## ROHU_034927 Coronin, Labeo rohita

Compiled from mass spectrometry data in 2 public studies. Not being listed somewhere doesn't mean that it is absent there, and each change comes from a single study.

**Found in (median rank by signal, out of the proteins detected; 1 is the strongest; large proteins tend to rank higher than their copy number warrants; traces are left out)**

- kidney (Labeo rohita with Edwardsiella tarda)  no. 180 of 660 (1 study)
- intestine  no. 330 of 2000 (1 study)
- kidney  no. 290 of 820 (1 study)